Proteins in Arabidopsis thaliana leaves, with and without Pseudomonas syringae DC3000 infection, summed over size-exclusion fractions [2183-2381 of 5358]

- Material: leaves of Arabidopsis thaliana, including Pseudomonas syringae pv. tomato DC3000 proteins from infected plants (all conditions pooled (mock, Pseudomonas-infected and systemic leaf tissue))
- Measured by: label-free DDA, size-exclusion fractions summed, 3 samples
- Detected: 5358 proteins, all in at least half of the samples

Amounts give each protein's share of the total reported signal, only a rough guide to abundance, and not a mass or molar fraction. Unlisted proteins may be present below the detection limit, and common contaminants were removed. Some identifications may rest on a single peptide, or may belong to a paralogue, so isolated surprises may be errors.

| gene name | protein id | protein | organism | abundance (ppm) |
| --- | --- | --- | --- | --- |
| CSP2 | Q41188 | Cold shock protein 2 | Arabidopsis thaliana | 23 |
| At2g01755 | Q570J5 | Uncharacterized protein At2g01755 | Arabidopsis thaliana | 23 |
| 4CLL9 | Q84P23 | 4-coumarate--CoA ligase-like 9 | Arabidopsis thaliana | 23 |
| RGGC | Q9LVT8 | RGG repeats nuclear RNA binding protein C | Arabidopsis thaliana | 23 |
| TS2 | Q9SSP5 | Threonine synthase 2, chloroplastic | Arabidopsis thaliana | 23 |
| RBGD2 | O22791 | Putative RNA-binding protein | Arabidopsis thaliana | 23 |
| galU | Q880P1 | UTP--glucose-1-phosphate uridylyltransferase | Pseudomonas syringae | 23 |
| Y14 | F4I9J7 | RNA-binding protein Y14 | Arabidopsis thaliana | 23 |
| At1g27530 | Q9SXC8 | Ubiquitin-fold modifier-conjugating enzyme 1 | Arabidopsis thaliana | 23 |
| CLPT2 | Q8GW78 | ATP-dependent Clp protease ATP-binding subunit CLPT2, chloroplastic | Arabidopsis thaliana | 23 |
| SNAT2 | Q9C666 | GCN5-related N-acetyltransferase 1, chloroplastic | Arabidopsis thaliana | 23 |
| PSPTO_2507 | Q882W5 | NAD(P)-binding domain-containing protein | Pseudomonas syringae | 23 |
| At1g27030 | Q9LFY3 | 2-oxoadipate dioxygenase/decarboxylase | Arabidopsis thaliana | 23 |
| At1g31730 | Q8L7A9 | AP-4 complex subunit epsilon | Arabidopsis thaliana | 23 |
| GAPCP1 | Q9SAJ6 | Glyceraldehyde-3-phosphate dehydrogenase GAPCP1, chloroplastic | Arabidopsis thaliana | 23 |
| T8B10_80 | Q9M217 | At3g60420 | Arabidopsis thaliana | 23 |
| BGLU8 | A0A1I9LTV8 | Beta glucosidase 8 | Arabidopsis thaliana | 23 |
| PPCS1 | Q8GXR5 | Phosphopantothenate--cysteine ligase 1 | Arabidopsis thaliana | 23 |
| At4g28400 | Q93YW5 | Probable protein phosphatase 2C 58 | Arabidopsis thaliana | 23 |
| RECA | Q39199 | DNA repair protein recA homolog 1, chloroplastic | Arabidopsis thaliana | 23 |
| VPS29 | Q9STT2 | Vacuolar protein sorting-associated protein 29 | Arabidopsis thaliana | 23 |
| RPL5B | P49227 | Large ribosomal subunit protein uL18y | Arabidopsis thaliana | 23 |
| At5g49215 | Q0WMI7 | Pectin lyase-like superfamily protein | Arabidopsis thaliana | 23 |
| PGL5 | Q8LEV7 | Probable 6-phosphogluconolactonase 5 | Arabidopsis thaliana | 23 |
| At3g15410 | Q8L7Z2 | AT3g15410/MJK13_7 | Arabidopsis thaliana | 23 |
| ahcY | Q87V73 | Adenosylhomocysteinase | Pseudomonas syringae | 23 |
| T22E16.230 | Q9M2S2 | Cytoplasmic tRNA 2-thiolation protein | Arabidopsis thaliana | 23 |
| ndhO | Q9S829 | NAD(P)H-quinone oxidoreductase subunit O, chloroplastic | Arabidopsis thaliana | 23 |
| ACLB-2 | Q9FGX1 | ATP-citrate synthase beta chain protein 2 | Arabidopsis thaliana | 23 |
| GRF11 | Q9S9Z8 | 14-3-3-like protein GF14 omicron | Arabidopsis thaliana | 23 |
| CER26 | Q9SVM9 | Protein ECERIFERUM 26 | Arabidopsis thaliana | 23 |
| GNAT8 | Q9ZV06 | GCN5-related N-acetyltransferase 8 | Arabidopsis thaliana | 23 |
| MTN1 | Q9T0I8 | 5'-methylthioadenosine nucleosidase | Arabidopsis thaliana | 23 |
| GH3.15 | Q8GZ29 | Indole-3-acetic acid-amido synthetase GH3.15 | Arabidopsis thaliana | 23 |
| MAM3 | Q9FN52 | Methylthioalkylmalate synthase 3, chloroplastic | Arabidopsis thaliana | 23 |
| MAPDA | Q8LPL7 | N6-mAMP deaminase | Arabidopsis thaliana | 23 |
| pepA | Q887M0 | Probable cytosol aminopeptidase | Pseudomonas syringae | 22 |
| PDIL1-3 | Q8VX13 | Protein disulfide isomerase-like 1-3 | Arabidopsis thaliana | 22 |
| AP2M | O23140 | AP-2 complex subunit mu | Arabidopsis thaliana | 22 |
| At3g48460 | Q9STM6 | GDSL esterase/lipase At3g48460 | Arabidopsis thaliana | 22 |
| At1g21400 | A0A1P8AMW2 | 3-methyl-2-oxobutanoate dehydrogenase (2-methylpropanoyl-transferring) | Arabidopsis thaliana | 22 |
| JMJD5 | A0A178VNS0 | 2-oxoglutarate (2OG) and Fe(II)-dependent oxygenase superfamily protein | Arabidopsis thaliana | 22 |
| GLL23 | Q8W4H8 | Inactive GDSL esterase/lipase-like protein 23 | Arabidopsis thaliana | 22 |
| At2g37020 | F4IPY6 | Translin family protein | Arabidopsis thaliana | 22 |
| F22O6_120 | Q9SVD1 | At3g52500 | Arabidopsis thaliana | 22 |
| BGLU23 | Q9SR37 | Beta-glucosidase 23 | Arabidopsis thaliana | 22 |
| AAO | Q8LPL3 | L-ascorbate oxidase | Arabidopsis thaliana | 22 |
| At3g22850 | Q9LIL3 | Aluminum induced protein with YGL and LRDR motifs | Arabidopsis thaliana | 22 |
| BIG1 | F4JSZ5 | Brefeldin A-inhibited guanine nucleotide-exchange protein 1 | Arabidopsis thaliana | 22 |
| NIFU1 | Q93W77 | NifU-like protein 1, chloroplastic | Arabidopsis thaliana | 22 |
| AHP2 | Q9ZNV8 | Histidine-containing phosphotransfer protein 2 | Arabidopsis thaliana | 22 |
| At4g12830 | Q93ZN4 | AT4g12830/T20K18_180 | Arabidopsis thaliana | 22 |
| RFS2 | Q94A08 | Probable galactinol--sucrose galactosyltransferase 2 | Arabidopsis thaliana | 22 |
| LACS3 | Q9C7W4 | Long chain acyl-CoA synthetase 3 | Arabidopsis thaliana | 22 |
| AP17 | Q84WL9 | AP-2 complex subunit sigma | Arabidopsis thaliana | 22 |
| SCPL34 | Q0WPR4 | Serine carboxypeptidase-like 34 | Arabidopsis thaliana | 22 |
| RPL13D | Q9FF90 | Large ribosomal subunit protein eL13x | Arabidopsis thaliana | 22 |
| At4g38370 | Q0WW53 | Phosphoglycerate mutase family protein | Arabidopsis thaliana | 22 |
| CYP97B3 | O23365 | Cytochrome P450 97B3, chloroplastic | Arabidopsis thaliana | 22 |
| RPT6B | Q94BQ2 | 26S proteasome regulatory subunit 8 homolog B | Arabidopsis thaliana | 22 |
| PAE5 | Q9SR22 | Pectin acetylesterase 5 | Arabidopsis thaliana | 22 |
| NLP2 | Q94JV5 | Deaminated glutathione amidase, chloroplastic/cytosolic | Arabidopsis thaliana | 22 |
| At2g33840 | Q8S9J2 | Tyrosine--tRNA ligase 1, cytoplasmic | Arabidopsis thaliana | 22 |
| LYSA1 | Q949X7 | Diaminopimelate decarboxylase 1, chloroplastic | Arabidopsis thaliana | 22 |
| TIF3A1 | Q9LD55 | Eukaryotic translation initiation factor 3 subunit A | Arabidopsis thaliana | 22 |
| ACIP1 | Q8RXZ8 | Ankyrin repeat 30A-like protein (DUF662) | Arabidopsis thaliana | 22 |
| At3g20680 | Q9LHQ4 | AT3g20680/F3H11_7 | Arabidopsis thaliana | 22 |
| SDR3a | O80713 | Short-chain dehydrogenase reductase 3a | Arabidopsis thaliana | 22 |
| NUDT20 | Q8VXZ0 | Nudix hydrolase 20, chloroplastic | Arabidopsis thaliana | 22 |
| KLCR1 | O81629 | Protein KINESIN LIGHT CHAIN-RELATED 1 | Arabidopsis thaliana | 22 |
| gyrA | Q885T6 | DNA gyrase subunit A | Pseudomonas syringae | 22 |
| PSPTO_2677 | Q882F1 | Oxidoreductase, short chain dehydrogenase/reductase family | Pseudomonas syringae | 22 |
| PDIL2-3 | O48773 | Protein disulfide-isomerase 2-3 | Arabidopsis thaliana | 22 |
| PGIP1 | Q9M5J9 | Polygalacturonase inhibitor 1 | Arabidopsis thaliana | 22 |
| HISN1A | Q9S762 | ATP phosphoribosyltransferase 1, chloroplastic | Arabidopsis thaliana | 22 |
| TRS120 | Q9FY61 | Trafficking protein particle complex II-specific subunit 120 homolog | Arabidopsis thaliana | 22 |
| At4g26860 | Q94JS1 | Pyridoxal phosphate homeostasis protein | Arabidopsis thaliana | 22 |
| At3g28760 | Q84JW0 | 3-dehydroquinate synthase | Arabidopsis thaliana | 22 |
| EFTS | Q5XF75 | Elongation factor Ts, mitochondrial | Arabidopsis thaliana | 22 |
| IPK2a | Q9LY23 | Inositol polyphosphate multikinase alpha | Arabidopsis thaliana | 22 |
| DEGP5 | Q9SEL7 | Protease Do-like 5, chloroplastic | Arabidopsis thaliana | 22 |
| At2g03430 | Q8GZ22 | Ankyrin repeat family protein | Arabidopsis thaliana | 22 |
| PSPTO_2739 | Q881Z0 | Isovaleryl-CoA dehydrogenase, mitochondrial | Pseudomonas syringae | 21 |
| ACP1 | P11829 | Acyl carrier protein 1, chloroplastic | Arabidopsis thaliana | 21 |
| DHDPS2 | Q9FVC8 | 4-hydroxy-tetrahydrodipicolinate synthase 2, chloroplastic | Arabidopsis thaliana | 21 |
| PUMY | Q84K35 | Pseudouridine-5'-phosphate glycosidase | Arabidopsis thaliana | 21 |
| ABCG36 | Q9XIE2 | ABC transporter G family member 36 | Arabidopsis thaliana | 21 |
| At2g33845 | Q8RYC3 | Expressed protein | Arabidopsis thaliana | 21 |
| PRP19B | O22785 | Pre-mRNA-processing factor 19 homolog 2 | Arabidopsis thaliana | 21 |
| RPI4 | Q9FI13 | Probable ribose-5-phosphate isomerase 4, chloroplastic | Arabidopsis thaliana | 21 |
| BGLU40 | Q9FZE0 | Beta-glucosidase 40 | Arabidopsis thaliana | 21 |
| HDA14 | Q941D6 | Histone deacetylase 14, chloroplastic | Arabidopsis thaliana | 21 |
| VPS52 | Q94KD3 | Vacuolar protein sorting-associated protein 52 A | Arabidopsis thaliana | 21 |
| RPL36AA | O23290 | Large ribosomal subunit protein eL42z/eL42y | Arabidopsis thaliana | 21 |
| SRK2A | P43291 | Serine/threonine-protein kinase SRK2A | Arabidopsis thaliana | 21 |
| ECT4 | A0A1P8AS03 | YTH domain-containing protein ECT4 | Arabidopsis thaliana | 21 |
| RPL32B | Q9FHG2 | Large ribosomal subunit protein eL32y | Arabidopsis thaliana | 21 |
| At1g24610 | Q9FYK3 | F21J9.27 | Arabidopsis thaliana | 21 |
| At5g08100 | P50287 | Isoaspartyl peptidase/L-asparaginase 1 | Arabidopsis thaliana | 21 |
| RNP1 | Q8W034 | Heterogeneous nuclear ribonucleoprotein 1 | Arabidopsis thaliana | 21 |
| At1g09500 | O80533 | At1g09500/F14J9_16 | Arabidopsis thaliana | 21 |
| RZ1A | Q9LIN3 | Glycine-rich RNA-binding protein RZ1A | Arabidopsis thaliana | 21 |
| EXL2 | Q9FE06 | Protein EXORDIUM-like 2 | Arabidopsis thaliana | 21 |
| PER51 | Q9SZE7 | Peroxidase 51 | Arabidopsis thaliana | 21 |
| At4g38225 | Q8LAA8 | Glycerol kinase | Arabidopsis thaliana | 21 |
| BRN1 | Q8LFS6 | RNA-binding protein BRN1 | Arabidopsis thaliana | 21 |
| CHMP1B | Q9SSM4 | ESCRT-related protein CHMP1B | Arabidopsis thaliana | 21 |
| At1g76020 | A0JQ12 | At1g76020 | Arabidopsis thaliana | 21 |
| NSP4 | O04316 | Thiohydroximate-O-sulfate sulfur/sulfate-lyase (nitrile-forming) NSP4 | Arabidopsis thaliana | 21 |
| SDH5 | Q9SX77 | Succinate dehydrogenase subunit 5, mitochondrial | Arabidopsis thaliana | 21 |
| F26G5_50 | Q9LXQ2 | At3g44100 | Arabidopsis thaliana | 21 |
| MBP1 | Q9SAV0 | Myrosinase-binding protein 1 | Arabidopsis thaliana | 21 |
| At1g04350 | P93824 | 1-aminocyclopropane-1-carboxylate oxidase homolog 6 | Arabidopsis thaliana | 21 |
| RBCX2 | Q8L9X2 | Chaperonin-like RbcX protein 2, chloroplastic | Arabidopsis thaliana | 21 |
| NUDT23 | P93740 | Nudix hydrolase 23, chloroplastic | Arabidopsis thaliana | 21 |
| rpsS | Q889W7 | Small ribosomal subunit protein uS19 | Pseudomonas syringae | 21 |
| TYRAAT2 | Q9LMR3 | Arogenate dehydrogenase 2, chloroplastic | Arabidopsis thaliana | 21 |
| At1g64710 | Q8VZ49 | Alcohol dehydrogenase-like 4 | Arabidopsis thaliana | 21 |
| rpoD | Q88A60 | RNA polymerase sigma factor RpoD | Pseudomonas syringae | 21 |
| AKR4C11 | Q9M338 | Aldo-keto reductase family 4 member C11 | Arabidopsis thaliana | 20 |
| COSY | Q8LF28 | Anthranilate N-hydroxycinnamoyl/benzoyltransferase, putative | Arabidopsis thaliana | 20 |
| argG | Q87XM3 | Argininosuccinate synthase | Pseudomonas syringae | 20 |
| RPL34 | Q9LP37 | Large ribosomal subunit protein bL34c | Arabidopsis thaliana | 20 |
| RIN1 | Q9FMR9 | RuvB-like protein 1 | Arabidopsis thaliana | 20 |
| UKL3 | Q8VYB2 | Uridine kinase-like protein 3 | Arabidopsis thaliana | 20 |
| TOC159 | O81283 | Translocase of chloroplast 159, chloroplastic | Arabidopsis thaliana | 20 |
| KIN5D | Q9LZU5 | Kinesin-like protein KIN-5D | Arabidopsis thaliana | 20 |
| PER50 | Q43731 | Peroxidase 50 | Arabidopsis thaliana | 20 |
| At3g45770 | Q8LCU7 | Enoyl-[acyl-carrier-protein] reductase, mitochondrial | Arabidopsis thaliana | 20 |
| At5g08650 | Q9FNM5 | Translation factor GUF1 homolog, chloroplastic | Arabidopsis thaliana | 20 |
| TOPTELOMERE.1 | Q8GSG8 | Retinal-binding protein | Arabidopsis thaliana | 20 |
| At1g77670 | Q9CAP1 | At1g77670 | Arabidopsis thaliana | 20 |
| At4g22530 | Q9SUW6 | S-adenosyl-L-methionine-dependent methyltransferases superfamily protein | Arabidopsis thaliana | 20 |
| LKHA4 | Q9FY49 | Leucine aminopeptidase | Arabidopsis thaliana | 20 |
| At2g23820 | Q6DBH4 | 5'-deoxynucleotidase | Arabidopsis thaliana | 20 |
| PSPTO_1631 | Q886E8 | Osmoprotectant NAGGN system M42 family peptidase | Pseudomonas syringae | 20 |
| RAD52-1 | Q9FVV7 | DNA repair RAD52-like protein 1, mitochondrial | Arabidopsis thaliana | 20 |
| rpsU | Q88A58 | Small ribosomal subunit protein bS21 | Pseudomonas syringae | 20 |
| TRM112A | Q8LFJ5 | Multifunctional methyltransferase subunit TRM112 homolog A | Arabidopsis thaliana | 20 |
| rne | Q87YF9 | Ribonuclease E | Pseudomonas syringae | 20 |
| DMR6 | Q9FLV0 | Protein DOWNY MILDEW RESISTANCE 6 | Arabidopsis thaliana | 20 |
| DAP2 | Q9LZ26 | aspartyl aminopeptidase | Arabidopsis thaliana | 20 |
| At1g02150 | Q8LPS6 | Pentatricopeptide repeat-containing protein At1g02150 | Arabidopsis thaliana | 20 |
| SKL1 | Q9LW20 | Probable inactive shikimate kinase like 1, chloroplastic | Arabidopsis thaliana | 20 |
| EXPA8 | O22874 | Expansin-A8 | Arabidopsis thaliana | 20 |
| At1g23430 | Q9C5G6 | Peptidase C15, pyroglutamyl peptidase I-like protein | Arabidopsis thaliana | 20 |
| MCM23.4 | Q9FJG4 | ADP-ribosyl cyclase/cyclic ADP-ribose hydrolase | Arabidopsis thaliana | 20 |
| NTR1 | Q39243 | Thioredoxin reductase 1, mitochondrial | Arabidopsis thaliana | 20 |
| PCNA | Q9M7Q7 | Proliferating cellular nuclear antigen 1 | Arabidopsis thaliana | 20 |
| At1g78820 | Q9ZVA1 | EP1-like glycoprotein 1 | Arabidopsis thaliana | 20 |
| IJ | Q9LDY9 | Protein Iojap, chloroplastic | Arabidopsis thaliana | 20 |
| At1g23180 | Q8H0U3 | ARM repeat superfamily protein | Arabidopsis thaliana | 20 |
| At1g79990 | F4HQE7 | Coatomer subunit beta' | Arabidopsis thaliana | 20 |
| SGPP | Q9ZVJ5 | Haloacid dehalogenase-like hydrolase domain-containing protein Sgpp | Arabidopsis thaliana | 20 |
| BCAT4 | Q9LE06 | Methionine aminotransferase BCAT4 | Arabidopsis thaliana | 20 |
| OTU1 | Q8LG98 | OVARIAN TUMOR DOMAIN-containing deubiquitinating enzyme 1 | Arabidopsis thaliana | 20 |
| SAG101 | Q4F883 | Senescence-associated carboxylesterase 101 | Arabidopsis thaliana | 20 |
| PSPTO_0092 | Q88BC5 | Aldehyde dehydrogenase family protein | Pseudomonas syringae | 20 |
| TUBA1 | P11139 | Tubulin alpha-1 chain | Arabidopsis thaliana | 20 |
| RPS10A | Q9SW09 | Small ribosomal subunit protein eS10z | Arabidopsis thaliana | 20 |
| TRAPPC5 | Q9FGU1 | Trafficking protein particle complex subunit | Arabidopsis thaliana | 20 |
| At1g09150 | Q8L7N2 | Pseudouridine synthase and archaeosine transglycosylase (PUA) domain-containing protein | Arabidopsis thaliana | 20 |
| MBD10 | Q9XI36 | Methyl-CpG-binding domain-containing protein 10 | Arabidopsis thaliana | 20 |
| RCE1 | Q9SDY5 | NEDD8-conjugating enzyme Ubc12 | Arabidopsis thaliana | 19 |
| TOPP2 | P48482 | Serine/threonine-protein phosphatase PP1 isozyme 2 | Arabidopsis thaliana | 19 |
| PMES | A0A1P8B432 | protein phosphatase methylesterase-1 | Arabidopsis thaliana | 19 |
| PSPTO_3878 | Q87YC3 | ABC transporter, periplasmic substrate-binding protein | Pseudomonas syringae | 19 |
| CINV2 | Q67XD9 | Alkaline/neutral invertase CINV2 | Arabidopsis thaliana | 19 |
| MIP2 | Q9FIN7 | MAG2-interacting protein 2 | Arabidopsis thaliana | 19 |
| PDF1A | Q9FV53 | Peptide deformylase 1A, chloroplastic/mitochondrial | Arabidopsis thaliana | 19 |
| TSB2 | P25269 | Tryptophan synthase beta chain 2, chloroplastic | Arabidopsis thaliana | 19 |
| cfl | Q87W76 | Coronafacic acid synthetase, ligase component | Pseudomonas syringae | 19 |
| COR15A | Q42512 | Protein COLD-REGULATED 15A, chloroplastic | Arabidopsis thaliana | 19 |
| At2g29290 | Q9ZW13 | Tropinone reductase homolog At2g29290 | Arabidopsis thaliana | 19 |
| At1g48090 | A0A1P8AMQ8 | Calcium-dependent lipid-binding family protein | Arabidopsis thaliana | 19 |
| At4g12130 | Q8L733 | Putative transferase At4g12130, mitochondrial | Arabidopsis thaliana | 19 |
| At3g04650 | Q9SR09 | AT3g04650/F7O18_13 | Arabidopsis thaliana | 19 |
| UGT92A1 | Q9LXV0 | UDP-glycosyltransferase 92A1 | Arabidopsis thaliana | 19 |
| TRM9 | Q94A09 | tRNA (carboxymethyluridine(34)-5-O)-methyltransferase | Arabidopsis thaliana | 19 |
| At5g19150 | Q94AF2 | ATP-dependent (S)-NAD(P)H-hydrate dehydratase | Arabidopsis thaliana | 19 |
| At3g12800 | Q9LTV6 | Peroxisomal 2,4-dienoyl-CoA reductase [(3E)-enoyl-CoA-producing] | Arabidopsis thaliana | 19 |
| RBP47B' | Q8VXZ9 | Polyadenylate-binding protein RBP47B' | Arabidopsis thaliana | 19 |
| At1g22430 | Q9SK86 | Alcohol dehydrogenase-like 1 | Arabidopsis thaliana | 19 |
| FLA18 | Q93W32 | Fasciclin-like arabinogalactan protein 18 | Arabidopsis thaliana | 19 |
| At3g13560 | Q94CD8 | Glucan endo-1,3-beta-glucosidase 4 | Arabidopsis thaliana | 19 |
| NAA10 | Q9FKI4 | N-terminal acetyltransferase A complex catalytic subunit NAA10 | Arabidopsis thaliana | 19 |
| WPP2 | Q9C500 | WPP domain-containing protein 2 | Arabidopsis thaliana | 19 |
| At5g12940 | Q9LXU5 | Leucine-rich repeat (LRR) family protein | Arabidopsis thaliana | 19 |
| EPSIN1 | Q8VY07 | Clathrin interactor EPSIN 1 | Arabidopsis thaliana | 19 |
| aspS | Q87Y31 | Aspartate--tRNA(Asp/Asn) ligase | Pseudomonas syringae | 19 |
| GLCNAC1PUT1 | F4I7V2 | N-acetylglucosamine-1-phosphate uridylyltransferase 1 | Arabidopsis thaliana | 19 |
| At4g10480 | A8MQP6 | Nascent polypeptide-associated complex (NAC), alpha subunit family protein | Arabidopsis thaliana | 19 |
| At1g71840 | Q8RXQ4 | Transducin family protein / WD-40 repeat family protein | Arabidopsis thaliana | 19 |
| VHA-B1 | P11574 | V-type proton ATPase subunit B1 | Arabidopsis thaliana | 19 |
| MEE59 | O23157 | AT4g37300/C7A10_60 | Arabidopsis thaliana | 19 |
| PSPTO_1171 | Q887W2 | Peptidyl-prolyl cis-trans isomerase | Pseudomonas syringae | 19 |
| FOLB2 | Q9FM54 | Dihydroneopterin aldolase 2 | Arabidopsis thaliana | 19 |
| DL4720W | Q66GR2 | At4g17370 | Arabidopsis thaliana | 19 |
| At2g44760 | F4IV18 | Dihydroorotate dehydrogenase (DUF3598) | Arabidopsis thaliana | 19 |